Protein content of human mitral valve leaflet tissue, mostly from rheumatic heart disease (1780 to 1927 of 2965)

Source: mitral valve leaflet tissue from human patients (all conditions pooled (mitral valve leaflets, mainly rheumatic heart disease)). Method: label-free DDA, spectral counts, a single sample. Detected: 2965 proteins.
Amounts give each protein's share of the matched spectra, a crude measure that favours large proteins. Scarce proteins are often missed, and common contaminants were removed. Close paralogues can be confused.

{"rank": 1780, "gene": "SLC1A5", "description": "Neutral amino acid transporter B(0)", "share (ppm)": 57}
{"rank": 1781, "gene": "SLC1A4", "description": "Neutral amino acid transporter A", "share (ppm)": 56}
{"rank": 1782, "gene": "SNRPA1", "description": "U2 small nuclear ribonucleoprotein A'", "share (ppm)": 56}
{"rank": 1783, "gene": "ASL", "description": "Argininosuccinate lyase", "share (ppm)": 56}
{"rank": 1784, "gene": "ITGA6", "description": "Integrin alpha-6", "share (ppm)": 56}
{"rank": 1785, "gene": "NDUFB9", "description": "NADH dehydrogenase [ubiquinone] 1 beta subcomplex subunit 9", "share (ppm)": 56}
{"rank": 1786, "gene": "FAS", "description": "Tumor necrosis factor receptor superfamily member 6", "share (ppm)": 56}
{"rank": 1787, "gene": "SLC29A1", "description": "Equilibrative nucleoside transporter 1", "share (ppm)": 56}
{"rank": 1788, "gene": "PRKRA", "description": "Interferon-inducible double-stranded RNA-dependent protein kinase activator A", "share (ppm)": 56}
{"rank": 1789, "gene": "STAB1", "description": "Stabilin-1", "share (ppm)": 55}
{"rank": 1790, "gene": "ITGA8", "description": "Integrin alpha-8", "share (ppm)": 55}
{"rank": 1791, "gene": "MOGS", "description": "Mannosyl-oligosaccharide glucosidase", "share (ppm)": 55}
{"rank": 1792, "gene": "CYC1", "description": "Cytochrome c1, heme protein, mitochondrial", "share (ppm)": 55}
{"rank": 1793, "gene": "RAC2", "description": "Ras-related C3 botulinum toxin substrate 2", "share (ppm)": 55}
{"rank": 1794, "gene": "RNASE4", "description": "Ribonuclease 4", "share (ppm)": 55}
{"rank": 1795, "gene": "HSD17B11", "description": "Estradiol 17-beta-dehydrogenase 11", "share (ppm)": 55}
{"rank": 1796, "gene": "ITGA2B", "description": "Integrin alpha-IIb", "share (ppm)": 55}
{"rank": 1797, "gene": "IGLV7-43", "description": "Immunoglobulin lambda variable 7-43", "share (ppm)": 55}
{"rank": 1798, "gene": "SDCBP", "description": "Syndecan binding protein (Syntenin), isoform CRA_a", "share (ppm)": 55}
{"rank": 1799, "gene": "SRSF10", "description": "Serine/arginine-rich splicing factor 10", "share (ppm)": 55}
{"rank": 1800, "gene": "MYH4", "description": "Myosin-4", "share (ppm)": 54}
{"rank": 1801, "gene": "ELOC", "description": "Elongin-C", "share (ppm)": 54}
{"rank": 1802, "gene": "FBXO2", "description": "F-box only protein 2", "share (ppm)": 54}
{"rank": 1803, "gene": "PFDN6", "description": "Prefoldin subunit 6", "share (ppm)": 54}
{"rank": 1804, "gene": "LUC7L2", "description": "Putative RNA-binding protein Luc7-like 2", "share (ppm)": 54}
{"rank": 1805, "gene": "MGST3", "description": "Glutathione S-transferase 3, mitochondrial", "share (ppm)": 54}
{"rank": 1806, "gene": "GAS6", "description": "Growth arrest-specific protein 6", "share (ppm)": 54}
{"rank": 1807, "gene": "ALDOB", "description": "Fructose-bisphosphate aldolase", "share (ppm)": 54}
{"rank": 1808, "gene": "MAP1A", "description": "Microtubule-associated protein 1A", "share (ppm)": 54}
{"rank": 1809, "gene": "SRPRB", "description": "Signal recognition particle receptor subunit beta", "share (ppm)": 54}
{"rank": 1810, "gene": "CHMP4B", "description": "Charged multivesicular body protein 4b", "share (ppm)": 53}
{"rank": 1811, "gene": "GNS", "description": "N-acetylglucosamine-6-sulfatase", "share (ppm)": 53}
{"rank": 1812, "gene": "TIMM44", "description": "Mitochondrial import inner membrane translocase subunit TIM44", "share (ppm)": 53}
{"rank": 1813, "gene": "NAE1", "description": "NEDD8-activating enzyme E1 regulatory subunit", "share (ppm)": 53}
{"rank": 1814, "gene": "TRIOBP", "description": "TRIO and F-actin-binding protein", "share (ppm)": 53}
{"rank": 1815, "gene": "PPIH", "description": "Peptidyl-prolyl cis-trans isomerase", "share (ppm)": 53}
{"rank": 1816, "gene": "FCN3", "description": "Ficolin-3", "share (ppm)": 53}
{"rank": 1817, "gene": "RBM8A", "description": "RNA-binding protein 8A", "share (ppm)": 53}
{"rank": 1818, "gene": "STIM1", "description": "Stromal interaction molecule 1", "share (ppm)": 53}
{"rank": 1819, "gene": "UBE2H", "description": "Ubiquitin-conjugating enzyme E2 H", "share (ppm)": 52}
{"rank": 1820, "gene": "SPCS1", "description": "Microsomal signal peptidase 12 kDa subunit", "share (ppm)": 52}
{"rank": 1821, "gene": "TBCD", "description": "Tubulin-specific chaperone D", "share (ppm)": 52}
{"rank": 1822, "gene": "PITPNA", "description": "Phosphatidylinositol transfer protein alpha isoform", "share (ppm)": 52}
{"rank": 1823, "gene": "ELMOD2", "description": "ELMO domain-containing protein 2", "share (ppm)": 52}
{"rank": 1824, "gene": "RPS11", "description": "Small ribosomal subunit protein uS17", "share (ppm)": 52}
{"rank": 1825, "gene": "CD47", "description": "Leukocyte surface antigen CD47", "share (ppm)": 52}
{"rank": 1826, "gene": "CKAP5", "description": "Cytoskeleton-associated protein 5", "share (ppm)": 52}
{"rank": 1827, "gene": "NCSTN", "description": "Nicastrin", "share (ppm)": 52}
{"rank": 1828, "gene": "ARG1", "description": "Arginase-1", "share (ppm)": 52}
{"rank": 1829, "gene": "ATG7", "description": "Ubiquitin-like modifier-activating enzyme ATG7", "share (ppm)": 52}
{"rank": 1830, "gene": "NDUFA13", "description": "NADH dehydrogenase [ubiquinone] 1 alpha subcomplex subunit 13", "share (ppm)": 52}
{"rank": 1831, "gene": "SRP68", "description": "Signal recognition particle subunit SRP68", "share (ppm)": 52}
{"rank": 1832, "gene": "TST", "description": "Thiosulfate sulfurtransferase", "share (ppm)": 51}
{"rank": 1833, "gene": "MFSD10", "description": "Major facilitator superfamily domain-containing protein 10", "share (ppm)": 51}
{"rank": 1834, "gene": "MAGED2", "description": "Melanoma-associated antigen D2", "share (ppm)": 51}
{"rank": 1835, "gene": "CYB5R2", "description": "NADH-cytochrome b5 reductase 2", "share (ppm)": 51}
{"rank": 1836, "gene": "SLC25A5", "description": "ADP/ATP translocase 2", "share (ppm)": 51}
{"rank": 1837, "gene": "CYP4X1", "description": "Cytochrome P450 4X1", "share (ppm)": 51}
{"rank": 1838, "gene": "COQ8A", "description": "Atypical kinase COQ8A, mitochondrial", "share (ppm)": 51}
{"rank": 1839, "gene": "FBLN7", "description": "Fibulin-7", "share (ppm)": 51}
{"rank": 1840, "gene": "PSME3", "description": "Proteasome activator complex subunit 3", "share (ppm)": 51}
{"rank": 1841, "gene": "SRP54", "description": "Signal recognition particle 54 kDa protein", "share (ppm)": 51}
{"rank": 1842, "gene": "SLC8A1", "description": "Sodium/calcium exchanger 1", "share (ppm)": 51}
{"rank": 1843, "gene": "RPL27", "description": "Large ribosomal subunit protein eL27", "share (ppm)": 51}
{"rank": 1844, "gene": "ADAR", "description": "Double-stranded RNA-specific adenosine deaminase", "share (ppm)": 51}
{"rank": 1845, "gene": "IDH3G", "description": "Isocitrate dehydrogenase [NAD] subunit gamma, mitochondrial", "share (ppm)": 51}
{"rank": 1846, "gene": "ANO10", "description": "Anoctamin-10", "share (ppm)": 51}
{"rank": 1847, "gene": "GOLGA3", "description": "Golgin subfamily A member 3", "share (ppm)": 51}
{"rank": 1848, "gene": "SMC3", "description": "Structural maintenance of chromosomes protein 3", "share (ppm)": 50}
{"rank": 1849, "gene": "COMMD2", "description": "COMM domain-containing protein 2", "share (ppm)": 50}
{"rank": 1850, "gene": "CAMK1", "description": "Calcium/calmodulin-dependent protein kinase type 1", "share (ppm)": 50}
{"rank": 1851, "gene": "AGRN", "description": "Agrin", "share (ppm)": 50}
{"rank": 1852, "gene": "GLRX3", "description": "Glutaredoxin-3", "share (ppm)": 50}
{"rank": 1853, "gene": "RCN2", "description": "Reticulocalbin-2", "share (ppm)": 50}
{"rank": 1854, "gene": "PSMB5", "description": "Proteasome subunit beta type-5", "share (ppm)": 50}
{"rank": 1855, "gene": "TBXAS1", "description": "HCG14925, isoform CRA_a", "share (ppm)": 50}
{"rank": 1856, "gene": "RARRES2", "description": "Retinoic acid receptor responder protein 2", "share (ppm)": 50}
{"rank": 1857, "gene": "SF3A1", "description": "Splicing factor 3A subunit 1", "share (ppm)": 50}
{"rank": 1858, "gene": "PROC", "description": "Vitamin K-dependent protein C", "share (ppm)": 50}
{"rank": 1859, "gene": "IGLV9-49", "description": "Immunoglobulin lambda variable 9-49", "share (ppm)": 50}
{"rank": 1860, "gene": "PPP1R9B", "description": "Neurabin-2", "share (ppm)": 49}
{"rank": 1861, "gene": "UNC45B", "description": "Protein unc-45 homolog B", "share (ppm)": 49}
{"rank": 1862, "gene": "HCLS1", "description": "Hematopoietic lineage cell-specific protein", "share (ppm)": 49}
{"rank": 1863, "gene": "ARSA", "description": "Arylsulfatase A", "share (ppm)": 49}
{"rank": 1864, "gene": "FST", "description": "Follistatin", "share (ppm)": 49}
{"rank": 1865, "gene": "COMMD8", "description": "COMM domain-containing protein 8", "share (ppm)": 49}
{"rank": 1866, "gene": "MINPP1", "description": "Multiple inositol polyphosphate phosphatase 1", "share (ppm)": 49}
{"rank": 1867, "gene": "NIF3L1", "description": "NIF3-like protein 1", "share (ppm)": 49}
{"rank": 1868, "gene": "AP2M1", "description": "AP-2 complex subunit mu", "share (ppm)": 48}
{"rank": 1869, "gene": "VAT1L", "description": "Synaptic vesicle membrane protein VAT-1 homolog-like", "share (ppm)": 48}
{"rank": 1870, "gene": "SLC25A11", "description": "Mitochondrial 2-oxoglutarate/malate carrier protein", "share (ppm)": 48}
{"rank": 1871, "gene": "HINT2", "description": "Adenosine 5'-monophosphoramidase HINT2", "share (ppm)": 48}
{"rank": 1872, "gene": "MXRA8", "description": "Matrix remodeling-associated protein 8", "share (ppm)": 48}
{"rank": 1873, "gene": "SKIC8", "description": "Superkiller complex protein 8", "share (ppm)": 48}
{"rank": 1874, "gene": "ACAD9", "description": "Complex I assembly factor ACAD9, mitochondrial", "share (ppm)": 47}
{"rank": 1875, "gene": "IMPDH2", "description": "Inosine-5'-monophosphate dehydrogenase", "share (ppm)": 47}
{"rank": 1876, "gene": "NRAP", "description": "Nebulin-related-anchoring protein", "share (ppm)": 47}
{"rank": 1877, "gene": "HUWE1", "description": "E3 ubiquitin-protein ligase HUWE1", "share (ppm)": 47}
{"rank": 1878, "gene": "MCCC1", "description": "Methylcrotonoyl-CoA carboxylase subunit alpha, mitochondrial", "share (ppm)": 46}
{"rank": 1879, "gene": "GPX4", "description": "Glutathione peroxidase", "share (ppm)": 46}
{"rank": 1880, "gene": "UBE2V2", "description": "Ubiquitin-conjugating enzyme E2 variant 2", "share (ppm)": 46}
{"rank": 1881, "gene": "RPA3", "description": "Replication protein A 14 kDa subunit", "share (ppm)": 46}
{"rank": 1882, "gene": "DIAPH2", "description": "Diaphanous homolog 2 (Drosophila), isoform CRA_c", "share (ppm)": 46}
{"rank": 1883, "gene": "UBA3", "description": "NEDD8-activating enzyme E1 catalytic subunit", "share (ppm)": 46}
{"rank": 1884, "gene": "UBXN1", "description": "UBX domain-containing protein 1", "share (ppm)": 45}
{"rank": 1885, "gene": "GORASP2", "description": "Golgi reassembly-stacking protein 2", "share (ppm)": 45}
{"rank": 1886, "gene": "BZW1", "description": "eIF5-mimic protein 2", "share (ppm)": 45}
{"rank": 1887, "gene": "HOOK3", "description": "Protein Hook homolog 3", "share (ppm)": 45}
{"rank": 1888, "gene": "DTNA", "description": "Dystrobrevin", "share (ppm)": 45}
{"rank": 1889, "gene": "SYNGR2", "description": "Synaptogyrin-2", "share (ppm)": 45}
{"rank": 1890, "gene": "STX4", "description": "Syntaxin-4", "share (ppm)": 45}
{"rank": 1891, "gene": "HLA-DQA1", "description": "HLA class II histocompatibility antigen, DQ alpha 1 chain", "share (ppm)": 45}
{"rank": 1892, "gene": "UBE3A", "description": "Ubiquitin-protein ligase E3A", "share (ppm)": 45}
{"rank": 1893, "gene": "CSNK2A1", "description": "Casein kinase II subunit alpha", "share (ppm)": 45}
{"rank": 1894, "gene": "SORT1", "description": "Sortilin", "share (ppm)": 45}
{"rank": 1895, "gene": "CCN2", "description": "CCN family member 2", "share (ppm)": 45}
{"rank": 1896, "gene": "CAD", "description": "Multifunctional protein CAD", "share (ppm)": 45}
{"rank": 1897, "gene": "SEPTIN6", "description": "Septin-6", "share (ppm)": 45}
{"rank": 1898, "gene": "NQO1", "description": "NAD(P)H dehydrogenase [quinone] 1", "share (ppm)": 44}
{"rank": 1899, "gene": "ALYREF", "description": "THO complex subunit 4", "share (ppm)": 44}
{"rank": 1900, "gene": "PSMD5", "description": "26S proteasome non-ATPase regulatory subunit 5", "share (ppm)": 44}
{"rank": 1901, "gene": "CDS2", "description": "Phosphatidate cytidylyltransferase 2", "share (ppm)": 44}
{"rank": 1902, "gene": "BCAT2", "description": "Branched-chain-amino-acid aminotransferase", "share (ppm)": 44}
{"rank": 1903, "gene": "TSPO", "description": "Translocator protein", "share (ppm)": 44}
{"rank": 1904, "gene": "POR", "description": "NADPH--cytochrome P450 reductase", "share (ppm)": 44}
{"rank": 1905, "gene": "NDUFA2", "description": "NADH dehydrogenase [ubiquinone] 1 alpha subcomplex subunit 2", "share (ppm)": 44}
{"rank": 1906, "gene": "HSBP1", "description": "Heat shock factor-binding protein 1", "share (ppm)": 44}
{"rank": 1907, "gene": "TOP2B", "description": "DNA topoisomerase 2-beta", "share (ppm)": 44}
{"rank": 1908, "gene": "SEPTIN4", "description": "Septin-4", "share (ppm)": 43}
{"rank": 1909, "gene": "MLYCD", "description": "Malonyl-CoA decarboxylase, mitochondrial", "share (ppm)": 43}
{"rank": 1910, "gene": "ATAD3A", "description": "ATPase family AAA domain-containing protein 3A", "share (ppm)": 43}
{"rank": 1911, "gene": "TPP2", "description": "Tripeptidyl-peptidase 2", "share (ppm)": 43}
{"rank": 1912, "gene": "EPB41L3", "description": "Band 4.1-like protein 3", "share (ppm)": 43}
{"rank": 1913, "gene": "CPOX", "description": "Oxygen-dependent coproporphyrinogen-III oxidase, mitochondrial", "share (ppm)": 43}
{"rank": 1914, "gene": "MAP2K2", "description": "Dual specificity mitogen-activated protein kinase kinase 2", "share (ppm)": 43}
{"rank": 1915, "gene": "EML1", "description": "Echinoderm microtubule-associated protein-like 1", "share (ppm)": 43}
{"rank": 1916, "gene": "SSPN", "description": "Sarcospan", "share (ppm)": 43}
{"rank": 1917, "gene": "CTSH", "description": "Pro-cathepsin H", "share (ppm)": 43}
{"rank": 1918, "gene": "DENR", "description": "Density-regulated protein", "share (ppm)": 43}
{"rank": 1919, "gene": "SAP18", "description": "Histone deacetylase complex subunit SAP18", "share (ppm)": 43}
{"rank": 1920, "gene": "FABP1", "description": "Fatty acid-binding protein, liver", "share (ppm)": 43}
{"rank": 1921, "gene": "SRP14", "description": "Signal recognition particle 14 kDa protein", "share (ppm)": 42}
{"rank": 1922, "gene": "GM2A", "description": "Ganglioside GM2 activator", "share (ppm)": 42}
{"rank": 1923, "gene": "BPGM", "description": "Bisphosphoglycerate mutase", "share (ppm)": 42}
{"rank": 1924, "gene": "PALM", "description": "Paralemmin-1", "share (ppm)": 42}
{"rank": 1925, "gene": "ADA", "description": "Adenosine deaminase", "share (ppm)": 42}
{"rank": 1926, "gene": "DNPH1", "description": "5-hydroxymethyl-dUMP N-hydrolase", "share (ppm)": 42}
{"rank": 1927, "gene": "WDFY1", "description": "WD repeat and FYVE domain-containing protein 1", "share (ppm)": 42}